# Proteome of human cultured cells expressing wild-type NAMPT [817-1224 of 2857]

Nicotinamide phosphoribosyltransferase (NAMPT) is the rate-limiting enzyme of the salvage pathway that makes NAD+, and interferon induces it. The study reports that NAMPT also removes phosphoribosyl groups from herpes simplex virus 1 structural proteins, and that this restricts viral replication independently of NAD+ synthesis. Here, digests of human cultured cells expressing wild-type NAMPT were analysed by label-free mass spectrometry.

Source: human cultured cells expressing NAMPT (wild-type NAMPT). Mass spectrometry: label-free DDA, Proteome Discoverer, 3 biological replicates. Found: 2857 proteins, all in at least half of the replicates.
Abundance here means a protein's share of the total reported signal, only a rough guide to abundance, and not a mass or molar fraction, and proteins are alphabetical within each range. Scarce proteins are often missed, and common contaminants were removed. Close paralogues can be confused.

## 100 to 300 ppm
* ABCD3 – ATP-binding cassette sub-family D member 3 [P28288]
* ABCE1 – ATP-binding cassette sub-family E member 1 [P61221]
* ACSL3 – Fatty acid CoA ligase Acsl3 [O95573]
* ACTL6A – Actin-like protein 6A [O96019]
* ACTR2 – Actin-related protein 2 [P61160]
* ADAR – Double-stranded RNA-specific adenosine deaminase [P55265]
* AGK – Acylglycerol kinase, mitochondrial [Q53H12]
* ALDH1B1 – Aldehyde dehydrogenase X, mitochondrial [P30837]
* ANXA1 – Annexin A1 [P04083]
* ARPC2 – Actin-related protein 2/3 complex subunit 2 [O15144]
* ARPC4 – Actin-related protein 2/3 complex subunit 4 [P59998]
* ASNS – Asparagine synthetase [glutamine-hydrolyzing] [P08243]
* ATXN2L – Ataxin-2-like protein [Q8WWM7]
* BOLA2 – BolA-like protein 2 [Q9H3K6]
* BOP1 – Ribosome biogenesis protein BOP1 [Q14137]
* BRIX1 – Ribosome biogenesis protein BRX1 homolog [Q8TDN6]
* CCAR1 – Cell division cycle and apoptosis regulator protein 1 [Q8IX12]
* CCDC124 – Coiled-coil domain-containing protein 124 [Q96CT7]
* CKMT1A – Creatine kinase U-type, mitochondrial [P12532]
* CLPP – ATP-dependent Clp protease proteolytic subunit, mitochondrial [Q16740]
* CLTA – Clathrin light chain A [P09496]
* COX6C – Cytochrome c oxidase subunit 6C [P09669]
* CPSF6 – Cleavage and polyadenylation specificity factor subunit 6 [Q16630]
* CPT2 – Carnitine O-palmitoyltransferase 2, mitochondrial [P23786]
* CPVL – Probable serine carboxypeptidase CPVL [Q9H3G5]
* CSDE1 – Cold shock domain-containing protein E1 [O75534]
* CSTF2 – Cleavage stimulation factor subunit 2 [P33240]
* DDX27 – Probable ATP-dependent RNA helicase DDX27 [Q96GQ7]
* DDX42 – ATP-dependent RNA helicase DDX42 [Q86XP3]
* DNAJC7 – DnaJ homolog subfamily C member 7 [Q99615]
* EDF1 – Endothelial differentiation-related factor 1 [O60869]
* EEF1E1 – Eukaryotic translation elongation factor 1 epsilon-1 [O43324]
* EIF3G – Eukaryotic translation initiation factor 3 subunit G [O75821]
* EIF4B – Eukaryotic translation initiation factor 4B [P23588]
* EIF4G2 – Eukaryotic translation initiation factor 4 gamma 2 [P78344]
* EIF6 – Eukaryotic translation initiation factor 6 [P56537]
* EMC2 – ER membrane protein complex subunit 2 [Q15006]
* ERO1A – ERO1-like protein alpha [Q96HE7]
* FAM162A – Protein FAM162A [Q96A26]
* FARSA – Phenylalanine--tRNA ligase alpha subunit [Q9Y285]
* FMR1 – Fragile X messenger ribonucleoprotein 1 [Q06787]
* G3BP1 – Ras GTPase-activating protein-binding protein 1 [Q13283]
* GNA13 – Guanine nucleotide-binding protein subunit alpha-13 [Q14344]
* GRB2 – Growth factor receptor-bound protein 2 [P62993]
* HSDL2 – Hydroxysteroid dehydrogenase-like protein 2 [Q6YN16]
* IDH2 – Isocitrate dehydrogenase [NADP], mitochondrial [P48735]
* IKBIP – Inhibitor of nuclear factor kappa-B kinase-interacting protein [Q70UQ0]
* LAMP2 – Lysosome-associated membrane glycoprotein 2 [P13473]
* LUC7L3 – Luc7-like protein 3 [O95232]
* MAGT1 – Dolichyl-diphosphooligosaccharide--protein glycosyltransferase subunit MAGT1 [Q9H0U3]
* MPST – 3-mercaptopyruvate sulfurtransferase [P25325]
* MRPS22 – Small ribosomal subunit protein mS22 [P82650]
* MT-ATP6 – ATP synthase F(0) complex subunit a [P00846]
* MTA2 – Metastasis-associated protein MTA2 [O94776]
* MTCH2 – Mitochondrial carrier homolog 2 [Q9Y6C9]
* MTHFD1L – Monofunctional C1-tetrahydrofolate synthase, mitochondrial [Q6UB35]
* MTREX – Exosome RNA helicase MTR4 [P42285]
* MYL6 – Myosin light polypeptide 6 [P60660]
* NANS – N-acetylneuraminate-9-phosphate synthase [Q9NR45]
* NDUFS3 – NADH dehydrogenase [ubiquinone] iron-sulfur protein 3, mitochondrial [O75489]
* NIPSNAP3A – Protein NipSnap homolog 3A [Q9UFN0]
* NNT – NAD(P) transhydrogenase, mitochondrial [Q13423]
* NOC2L – Nucleolar complex protein 2 homolog [Q9Y3T9]
* NRDC – Nardilysin [O43847]
* NUDT5 – ADP-sugar pyrophosphatase [Q9UKK9]
* NUP133 – Nuclear pore complex protein Nup133 [Q8WUM0]
* OTUB1 – Ubiquitin thioesterase OTUB1 [Q96FW1]
* OXCT1 – Succinyl-CoA:3-ketoacid coenzyme A transferase 1, mitochondrial [P55809]
* P3H1 – Prolyl 3-hydroxylase 1 [Q32P28]
* PCYOX1 – Prenylcysteine oxidase 1 [Q9UHG3]
* PDAP1 – 28 kDa heat- and acid-stable phosphoprotein [Q13442]
* PEF1 – Peflin [Q9UBV8]
* PFKL – ATP-dependent 6-phosphofructokinase, liver type [P17858]
* PFKM – ATP-dependent 6-phosphofructokinase, muscle type [P08237]
* PGRMC2 – Membrane-associated progesterone receptor component 2 [O15173]
* PHF6 – PHD finger protein 6 [Q8IWS0]
* PLIN3 – Perilipin-3 [O60664]
* PLRG1 – Pleiotropic regulator 1 [O43660]
* PMPCB – Mitochondrial-processing peptidase subunit beta [O75439]
* POLDIP3 – Polymerase delta-interacting protein 3 [Q9BY77]
* PPA2 – Inorganic pyrophosphatase 2, mitochondrial [Q9H2U2]
* PPP1CA – Serine/threonine-protein phosphatase PP1-alpha catalytic subunit [P62136]
* PRKAR2A – cAMP-dependent protein kinase type II-alpha regulatory subunit [P13861]
* PSMD10 – 26S proteasome non-ATPase regulatory subunit 10 [O75832]
* PSMD7 – 26S proteasome non-ATPase regulatory subunit 7 [P51665]
* RAB14 – Ras-related protein Rab-14 [P61106]
* RAC1 – Ras-related C3 botulinum toxin substrate 1 [P63000]
* RBM15 – RNA-binding protein 15 [Q96T37]
* RBM4 – RNA-binding protein 4 [Q9BWF3]
* RDH11 – Retinol dehydrogenase 11 [Q8TC12]
* RDX – Radixin [P35241]
* RHOC – Rho-related GTP-binding protein RhoC [P08134]
* RPL9 – Large ribosomal subunit protein uL6 [P32969]
* RTN4 – Reticulon-4 [Q9NQC3]
* RTRAF – RNA transcription, translation and transport factor protein [Q9Y224]
* SAE1 – SUMO-activating enzyme subunit 1 [Q9UBE0]
* SAP18 – Histone deacetylase complex subunit SAP18 [O00422]
* SARS1 – Serine--tRNA ligase, cytoplasmic [P49591]
* SDHB – Succinate dehydrogenase [ubiquinone] iron-sulfur subunit, mitochondrial [P21912]
* SEC16A – Protein transport protein Sec16A [O15027]
* SEC31A – Protein transport protein Sec31A [O94979]
* SEPTIN7 – Septin-7 [Q16181]
* SEPTIN9 – Septin-9 [Q9UHD8]
* SF1 – Splicing factor 1 [Q15637]
* SF3A2 – Splicing factor 3A subunit 2 [Q15428]
* SF3A3 – Splicing factor 3A subunit 3 [Q12874]
* SLC16A1 – Monocarboxylate transporter 1 [P53985]
* SMARCA4 – SWI/SNF-related matrix-associated actin-dependent regulator of chromatin subfamily A member 4 [P51532]
* SNRPB2 – U2 small nuclear ribonucleoprotein B'' [P08579]
* SNRPE – Small nuclear ribonucleoprotein E [P62304]
* SNRPF – Small nuclear ribonucleoprotein F [P62306]
* SNX2 – Sorting nexin-2 [O60749]
* SPAG9 – C-Jun-amino-terminal kinase-interacting protein 4 [O60271]
* SRP54 – Signal recognition particle subunit SRP54 [P61011]
* SRP72 – Signal recognition particle subunit SRP72 [O76094]
* SRPRA – Signal recognition particle receptor subunit alpha [P08240]
* SRSF10 – Serine/arginine-rich splicing factor 10 [O75494]
* SURF4 – Surfeit locus protein 4 [O15260]
* TARDBP – TAR DNA-binding protein 43 [Q13148]
* TCERG1 – Transcription elongation regulator 1 [O14776]
* TES – Testin [Q9UGI8]
* TFG – Protein TFG [Q92734]
* TMEM33 – Transmembrane protein 33 [P57088]
* TMEM43 – Transmembrane protein 43 [Q9BTV4]
* TNPO1 – Transportin-1 [Q92973]
* TOMM40 – Mitochondrial import receptor subunit TOM40 homolog [O96008]
* TXNDC12 – Thioredoxin domain-containing protein 12 [O95881]
* U2AF1 – Splicing factor U2AF 35 kDa subunit [Q01081]
* UBE2M – NEDD8-conjugating enzyme Ubc12 [P61081]
* UBTF – Nucleolar transcription factor 1 [P17480]
* VARS1 – Valine--tRNA ligase [P26640]
* VAT1 – Synaptic vesicle membrane protein VAT-1 homolog [Q99536]
* WDR36 – WD repeat-containing protein 36 [Q8NI36]
* ZC3HAV1 – Zinc finger CCCH-type antiviral protein 1 [Q7Z2W4]
* ZFR – Zinc finger RNA-binding protein [Q96KR1]
* ZNF326 – DBIRD complex subunit ZNF326 [Q5BKZ1]

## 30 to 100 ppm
* ABCF1 – ATP-binding cassette sub-family F member 1 [Q8NE71]
* ABHD10 – Palmitoyl-protein thioesterase ABHD10, mitochondrial [Q9NUJ1]
* ACAD9 – Complex I assembly factor ACAD9, mitochondrial [Q9H845]
* ACOT7 – Cytosolic acyl coenzyme A thioester hydrolase [O00154]
* ACP1 – Low molecular weight phosphotyrosine protein phosphatase [P24666]
* ACTN1 – Alpha-actinin-1 [P12814]
* ACTR3 – Actin-related protein 3 [P61158]
* ADSL – Adenylosuccinate lyase [P30566]
* AFG3L2 – Mitochondrial inner membrane m-AAA protease component AFG3L2 [Q9Y4W6]
* AK4 – Adenylate kinase 4, mitochondrial [P27144]
* ALDH16A1 – Aldehyde dehydrogenase family 16 member A1 [Q8IZ83]
* AP1B1 – AP-1 complex subunit beta-1 [Q10567]
* AP1G1 – AP-1 complex subunit gamma-1 [O43747]
* AP2M1 – AP-2 complex subunit mu [Q96CW1]
* ARL8B – ADP-ribosylation factor-like protein 8B [Q9NVJ2]
* ARPC3 – Actin-related protein 2/3 complex subunit 3 [O15145]
* ATL3 – Atlastin-3 [Q6DD88]
* BASP1 – Brain acid soluble protein 1 [P80723]
* BAX – Apoptosis regulator BAX [Q07812]
* BAZ1B – Tyrosine-protein kinase BAZ1B [Q9UIG0]
* BCAT2 – Branched-chain-amino-acid aminotransferase, mitochondrial [O15382]
* BDH2 – Dehydrogenase/reductase SDR family member 6 [Q9BUT1]
* BLMH – Bleomycin hydrolase [Q13867]
* BLVRA – Biliverdin reductase A [P53004]
* BLVRB – Flavin reductase (NADPH) [P30043]
* BZW1 – eIF5-mimic protein 2 [Q7L1Q6]
* CAPN1 – Calpain-1 catalytic subunit [P07384]
* CAPNS1 – Calpain small subunit 1 [P04632]
* CDC73 – Parafibromin [Q6P1J9]
* CDV3 – Protein CDV3 homolog [Q9UKY7]
* CEBPZ – CCAAT/enhancer-binding protein zeta [Q03701]
* CEP290 – Centrosomal protein of 290 kDa [O15078]
* CHERP – Calcium homeostasis endoplasmic reticulum protein [Q8IWX8]
* CHMP4B – Charged multivesicular body protein 4b [Q9H444]
* CIAPIN1 – Anamorsin [Q6FI81]
* CIRBP – Cold-inducible RNA-binding protein [Q14011]
* CISD1 – CDGSH iron-sulfur domain-containing protein 1 [Q9NZ45]
* CLIC1 – Chloride intracellular channel protein 1 [O00299]
* CNP – 2',3'-cyclic-nucleotide 3'-phosphodiesterase [P09543]
* COLGALT1 – Procollagen galactosyltransferase 1 [Q8NBJ5]
* COMT – Catechol O-methyltransferase [P21964]
* COPS2 – COP9 signalosome complex subunit 2 [P61201]
* COPS4 – COP9 signalosome complex subunit 4 [Q9BT78]
* CORO1C – Coronin-1C [Q9ULV4]
* COX5A – Cytochrome c oxidase subunit 5A, mitochondrial [P20674]
* CPNE1 – Copine-1 [Q99829]
* CPSF7 – Cleavage and polyadenylation specificity factor subunit 7 [Q8N684]
* CSTF1 – Cleavage stimulation factor subunit 1 [Q05048]
* CTBP2 – C-terminal-binding protein 2 [P56545]
* CYC1 – Cytochrome c1, heme protein, mitochondrial [P08574]
* DAD1 – Dolichyl-diphosphooligosaccharide--protein glycosyltransferase subunit DAD1 [P61803]
* DCTN2 – Dynactin subunit 2 [Q13561]
* DCTPP1 – dCTP pyrophosphatase 1 [Q9H773]
* DCXR – L-xylulose reductase [Q7Z4W1]
* DDX23 – Probable ATP-dependent RNA helicase DDX23 [Q9BUQ8]
* DDX54 – ATP-dependent RNA helicase DDX54 [Q8TDD1]
* DERL1 – Derlin-1 [Q9BUN8]
* DFFA – DNA fragmentation factor subunit alpha [O00273]
* DHCR7 – 7-dehydrocholesterol reductase [Q9UBM7]
* DHRS4 – Dehydrogenase/reductase SDR family member 4 [Q9BTZ2]
* DHRS7 – Dehydrogenase/reductase SDR family member 7 [Q9Y394]
* DHRS7B – Dehydrogenase/reductase SDR family member 7B [Q6IAN0]
* DHX36 – ATP-dependent DNA/RNA helicase DHX36 [Q9H2U1]
* DNAH8 – Dynein axonemal heavy chain 8 [Q96JB1]
* DNAJA2 – DnaJ homolog subfamily A member 2 [O60884]
* DNAJB1 – DnaJ homolog subfamily B member 1 [P25685]
* DNAJC11 – DnaJ homolog subfamily C member 11 [Q9NVH1]
* DNAJC8 – DnaJ homolog subfamily C member 8 [O75937]
* DNM2 – Dynamin-2 [P50570]
* DPM1 – Dolichol-phosphate mannosyltransferase subunit 1 [O60762]
* DSP – Desmoplakin [P15924]
* DSTN – Destrin [P60981]
* DTYMK – Thymidylate kinase [P23919]
* DUT – Deoxyuridine 5'-triphosphate nucleotidohydrolase, mitochondrial [P33316]
* DYNC1LI1 – Cytoplasmic dynein 1 light intermediate chain 1 [Q9Y6G9]
* DYNLL2 – Dynein light chain 2, cytoplasmic [Q96FJ2]
* ECH1 – Delta(3,5)-Delta(2,4)-dienoyl-CoA isomerase, mitochondrial [Q13011]
* ECHDC1 – Ethylmalonyl-CoA decarboxylase [Q9NTX5]
* EIF1 – Eukaryotic translation initiation factor 1 [P41567]
* EIF1AX – Eukaryotic translation initiation factor 1A, X-chromosomal [P47813]
* ENSA – Alpha-endosulfine [O43768]
* EPHX1 – Epoxide hydrolase 1 [P07099]
* ESD – S-formylglutathione hydrolase [P10768]
* ESYT2 – Extended synaptotagmin-2 [A0FGR8]
* EXOSC10 – Exosome complex component 10 [Q01780]
* EXOSC9 – Exosome complex component RRP45 [Q06265]
* FAF1 – FAS-associated factor 1 [Q9UNN5]
* FAF2 – FAS-associated factor 2 [Q96CS3]
* FAM120A – Constitutive coactivator of PPAR-gamma-like protein 1 [Q9NZB2]
* FAM136A – Protein FAM136A [Q96C01]
* FANCI – Fanconi anemia group I protein [Q9NVI1]
* FKBP1A – Peptidyl-prolyl cis-trans isomerase FKBP1A [P62942]
* FKBP2 – Peptidyl-prolyl cis-trans isomerase FKBP2 [P26885]
* FLOT2 – Flotillin-2 [Q14254]
* FUBP3 – Far upstream element-binding protein 3 [Q96I24]
* FXR2 – RNA-binding protein FXR2 [P51116]
* G3BP2 – Ras GTPase-activating protein-binding protein 2 [Q9UN86]
* GAPVD1 – GTPase-activating protein and VPS9 domain-containing protein 1 [Q14C86]
* GAR1 – H/ACA ribonucleoprotein complex subunit 1 [Q9NY12]
* GDPD1 – Lysophospholipase D GDPD1 [Q8N9F7]
* GGH – Gamma-glutamyl hydrolase [Q92820]
* GLS – Glutaminase kidney isoform, mitochondrial [O94925]
* GLUL – Glutamine synthetase [P15104]
* GMFB – Glia maturation factor beta [P60983]
* GMPPA – Mannose-1-phosphate guanylyltransferase regulatory subunit alpha [Q96IJ6]
* GNAI3 – Guanine nucleotide-binding protein G(i) subunit alpha-3 [P08754]
* GPD2 – Glycerol-3-phosphate dehydrogenase, mitochondrial [P43304]
* GPS1 – COP9 signalosome complex subunit 1 [Q13098]
* GRHPR – Glyoxylate reductase/hydroxypyruvate reductase [Q9UBQ7]
* GRSF1 – G-rich sequence factor 1 [Q12849]
* GRWD1 – Glutamate-rich WD repeat-containing protein 1 [Q9BQ67]
* GSR – Glutathione reductase, mitochondrial [P00390]
* GSS – Glutathione synthetase [P48637]
* GSTK1 – Glutathione S-transferase kappa 1 [Q9Y2Q3]
* H2AX – Histone H2AX [P16104]
* HAT1 – Histone acetyltransferase type B catalytic subunit [O14929]
* HDHD5 – Haloacid dehalogenase-like hydrolase domain-containing 5 [Q9BXW7]
* HIBADH – 3-hydroxyisobutyrate dehydrogenase, mitochondrial [P31937]
* HIBCH – 3-hydroxyisobutyryl-CoA hydrolase, mitochondrial [Q6NVY1]
* HINT1 – Adenosine 5'-monophosphoramidase HINT1 [P49773]
* HMGN1 – Non-histone chromosomal protein HMG-14 [P05114]
* HNRNPH2 – Heterogeneous nuclear ribonucleoprotein H2 [P55795]
* HTATSF1 – 17S U2 SnRNP complex component HTATSF1 [O43719]
* IDH1 – Isocitrate dehydrogenase [NADP] cytoplasmic [O75874]
* IDH3G – Isocitrate dehydrogenase [NAD] subunit gamma, mitochondrial [P51553]
* IVD – Isovaleryl-CoA dehydrogenase, mitochondrial [P26440]
* JPT1 – Jupiter microtubule associated homolog 1 [Q9UK76]
* JPT2 – Jupiter microtubule associated homolog 2 [Q9H910]
* KPNA1 – Importin subunit alpha-5 [P52294]
* LACTB – Serine beta-lactamase-like protein LACTB, mitochondrial [P83111]
* LAMP1 – Lysosome-associated membrane glycoprotein 1 [P11279]
* LARP1 – La-related protein 1 [Q6PKG0]
* LARS2 – Leucine--tRNA ligase, mitochondrial [Q15031]
* LMF2 – Lipase maturation factor 2 [Q9BU23]
* LSM6 – U6 snRNA-associated Sm-like protein LSm6 [P62312]
* LSS – Lanosterol synthase [P48449]
* LYAR – Cell growth-regulating nucleolar protein [Q9NX58]
* MACROH2A2 – Core histone macro-H2A.2 [Q9P0M6]
* MAPK3 – Mitogen-activated protein kinase 3 [P27361]
* MARCKSL1 – MARCKS-related protein [P49006]
* MAT2B – Methionine adenosyltransferase 2 subunit beta [Q9NZL9]
* MCCC2 – Methylcrotonoyl-CoA carboxylase beta chain, mitochondrial [Q9HCC0]
* MCTS1 – Malignant T-cell-amplified sequence 1 [Q9ULC4]
* ME2 – NAD-dependent malic enzyme, mitochondrial [P23368]
* MESD – LRP chaperone MESD [Q14696]
* MRE11 – Double-strand break repair protein MRE11 [P49959]
* MRI1 – Methylthioribose-1-phosphate isomerase [Q9BV20]
* MRPL12 – Large ribosomal subunit protein bL12m [P52815]
* MRPL38 – Large ribosomal subunit protein mL38 [Q96DV4]
* MRPL45 – Large ribosomal subunit protein mL45 [Q9BRJ2]
* MRPL9 – Large ribosomal subunit protein bL9m [Q9BYD2]
* MRPS23 – Small ribosomal subunit protein mS23 [Q9Y3D9]
* MRPS26 – Small ribosomal subunit protein mS26 [Q9BYN8]
* MRPS31 – Small ribosomal subunit protein mS31 [Q92665]
* MRPS35 – Small ribosomal subunit protein mS35 [P82673]
* MSH6 – DNA mismatch repair protein Msh6 [P52701]
* NARS1 – Asparagine--tRNA ligase, cytoplasmic [O43776]
* NCAPD2 – Condensin complex subunit 1 [Q15021]
* NDUFA10 – NADH dehydrogenase [ubiquinone] 1 alpha subcomplex subunit 10, mitochondrial [O95299]
* NDUFA9 – NADH dehydrogenase [ubiquinone] 1 alpha subcomplex subunit 9, mitochondrial [Q16795]
* NDUFS2 – NADH dehydrogenase [ubiquinone] iron-sulfur protein 2, mitochondrial [O75306]
* NDUFS7 – NADH dehydrogenase [ubiquinone] iron-sulfur protein 7, mitochondrial [O75251]
* NDUFV1 – NADH dehydrogenase [ubiquinone] flavoprotein 1, mitochondrial [P49821]
* NIFK – MKI67 FHA domain-interacting nucleolar phosphoprotein [Q9BYG3]
* NIPSNAP1 – Protein NipSnap homolog 1 [Q9BPW8]
* NMT1 – Glycylpeptide N-tetradecanoyltransferase 1 [P30419]
* NOC3L – Nucleolar complex protein 3 homolog [Q8WTT2]
* NOL6 – Nucleolar protein 6 [Q9H6R4]
* NSFL1C – NSFL1 cofactor p47 [Q9UNZ2]
* NUP98 – Nuclear pore complex protein Nup98-Nup96 [P52948]
* NXF1 – Nuclear RNA export factor 1 [Q9UBU9]
* OPA1 – Dynamin-like GTPase OPA1, mitochondrial [O60313]
* P4HA1 – Prolyl 4-hydroxylase subunit alpha-1 [P13674]
* PCNP – PEST proteolytic signal-containing nuclear protein [Q8WW12]
* PDCD6 – Programmed cell death protein 6 [O75340]
* PDCD6IP – Programmed cell death 6-interacting protein [Q8WUM4]
* PDS5A – Sister chromatid cohesion protein PDS5 homolog A [Q29RF7]
* PDS5B – Sister chromatid cohesion protein PDS5 homolog B [Q9NTI5]
* PDXK – Pyridoxal kinase [O00764]
* PFDN2 – Prefoldin subunit 2 [Q9UHV9]
* PFKP – ATP-dependent 6-phosphofructokinase, platelet type [Q01813]
* PGLS – 6-phosphogluconolactonase [O95336]
* PHF5A – PHD finger-like domain-containing protein 5A [Q7RTV0]
* PMVK – Phosphomevalonate kinase [Q15126]
* POLR2H – DNA-directed RNA polymerases I, II, and III subunit RPABC3 [P52434]
* POLR3B – DNA-directed RNA polymerase III subunit RPC2 [Q9NW08]
* PPAN – Suppressor of SWI4 1 homolog [Q9NQ55]
* PPAT – Amidophosphoribosyltransferase [Q06203]
* PPID – Peptidyl-prolyl cis-trans isomerase D [Q08752]
* PPIH – Peptidyl-prolyl cis-trans isomerase H [O43447]
* PPIL1 – Peptidyl-prolyl cis-trans isomerase-like 1 [Q9Y3C6]
* PRPF3 – U4/U6 small nuclear ribonucleoprotein Prp3 [O43395]
* PRPF38B – Pre-mRNA-splicing factor 38B [Q5VTL8]
* PRPF40A – Pre-mRNA-processing factor 40 homolog A [O75400]
* PRPSAP2 – Phosphoribosyl pyrophosphate synthase-associated protein 2 [O60256]
* PSMD4 – 26S proteasome non-ATPase regulatory subunit 4 [P55036]
* PTCD3 – Small ribosomal subunit protein mS39 [Q96EY7]
* PWP2 – Periodic tryptophan protein 2 homolog [Q15269]
* RAB10 – Ras-related protein Rab-10 [P61026]
* RAB18 – Ras-related protein Rab-18 [Q9NP72]
* RAB21 – Ras-related protein Rab-21 [Q9UL25]
* RALA – Ras-related protein Ral-A [P11233]
* RBBP7 – Histone-binding protein RBBP7 [Q16576]
* RBM17 – Splicing factor 45 [Q96I25]
* RBM28 – RNA-binding protein 28 [Q9NW13]
* RNPS1 – RNA-binding protein with serine-rich domain 1 [Q15287]
* RPA2 – Replication protein A 32 kDa subunit [P15927]
* RPF2 – Ribosome production factor 2 homolog [Q9H7B2]
* RPL37A – Large ribosomal subunit protein eL43 [P61513]
* RRP1 – Ribosomal RNA processing protein 1 homolog A [P56182]
* RRP12 – RRP12-like protein [Q5JTH9]
* RRP9 – U3 small nucleolar RNA-interacting protein 2 [O43818]
* RRS1 – Ribosome biogenesis regulatory protein homolog [Q15050]
* SART3 – Spliceosome associated factor 3, U4/U6 recycling protein [Q15020]
* SBDS – Ribosome maturation protein SBDS [Q9Y3A5]
* SCFD1 – Sec1 family domain-containing protein 1 [Q8WVM8]
* SCO2 – Protein SCO2 homolog, mitochondrial [O43819]
* SEC23A – Protein transport protein Sec23A [Q15436]
* SEPTIN11 – Septin-11 [Q9NVA2]
* SEPTIN2 – Septin-2 [Q15019]
* SERPINB6 – Serpin B6 [P35237]
* SIGMAR1 – Sigma non-opioid intracellular receptor 1 [Q99720]
* SKP1 – S-phase kinase-associated protein 1 [P63208]
* SLC25A1 – Tricarboxylate transport protein, mitochondrial [P53007]
* SLC25A22 – Mitochondrial glutamate carrier 1 [Q9H936]
* SLC25A6 – ADP/ATP translocase 3 [P12236]
* SMARCC1 – SWI/SNF complex subunit SMARCC1 [Q92922]
* SOD2 – Superoxide dismutase [Mn], mitochondrial [P04179]
* SON – Protein SON [P18583]
* SORD – Sorbitol dehydrogenase [Q00796]
* SRI – Sorcin [P30626]
* SRP14 – Signal recognition particle 14 kDa protein [P37108]
* STK26 – Serine/threonine-protein kinase 26 [Q9P289]
* STUB1 – E3 ubiquitin-protein ligase CHIP [Q9UNE7]
* SUCLG1 – Succinate--CoA ligase [ADP/GDP-forming] subunit alpha, mitochondrial [P53597]
* SYNGR2 – Synaptogyrin-2 [O43760]
* TBCB – Tubulin-folding cofactor B [Q99426]
* TCEA1 – Transcription elongation factor A protein 1 [P23193]
* TIAL1 – Nucleolysin TIAR [Q01085]
* TMA7 – Translation machinery-associated protein 7 [Q9Y2S6]
* TMED7 – Transmembrane emp24 domain-containing protein 7 [Q9Y3B3]
* TMED9 – Transmembrane emp24 domain-containing protein 9 [Q9BVK6]
* TMEM109 – Voltage-gated monoatomic cation channel TMEM109 [Q9BVC6]
* TOP2B – DNA topoisomerase 2-beta [Q02880]
* TP53 – Cellular tumor antigen p53 [P04637]
* TPD52L2 – Tumor protein D54 [O43399]
* TSN – Translin [Q15631]
* TSPO – Translocator protein [P30536]
* TUBB4A – Tubulin beta-4A chain [P04350]
* TXLNA – Alpha-taxilin [P40222]
* UBAP2L – Ubiquitin-associated protein 2-like [Q14157]
* UBE2D3 – Ubiquitin-conjugating enzyme E2 D3 [P61077]
* UBE2I – SUMO-conjugating enzyme UBC9 [P63279]
* UBE2K – Ubiquitin-conjugating enzyme E2 K [P61086]
* UBQLN2 – Ubiquilin-2 [Q9UHD9]
* UCHL3 – Ubiquitin carboxyl-terminal hydrolase isozyme L3 [P15374]
* UCHL5 – Ubiquitin carboxyl-terminal hydrolase isozyme L5 [Q9Y5K5]
* UGDH – UDP-glucose 6-dehydrogenase [O60701]
* UGP2 – UTP--glucose-1-phosphate uridylyltransferase [Q16851]
* UMPS – Uridine 5'-monophosphate synthase [P11172]
* UQCRB – Cytochrome b-c1 complex subunit 7 [P14927]
* UQCRQ – Cytochrome b-c1 complex subunit 8 [O14949]
* USP15 – Ubiquitin carboxyl-terminal hydrolase 15 [Q9Y4E8]
* USP5 – Ubiquitin carboxyl-terminal hydrolase 5 [P45974]
* VBP1 – Prefoldin subunit 3 [P61758]
* WARS1 – Tryptophan--tRNA ligase, cytoplasmic [P23381]
* WDR1 – WD repeat-containing protein 1 [O75083]
* WDR3 – WD repeat-containing protein 3 [Q9UNX4]
* WDR82 – WD repeat-containing protein 82 [Q6UXN9]
* YTHDC1 – YTH domain-containing protein 1 [Q96MU7]
* ZMPSTE24 – CAAX prenyl protease 1 homolog [O75844]
* ZNF638 – Zinc finger protein 638 [Q14966]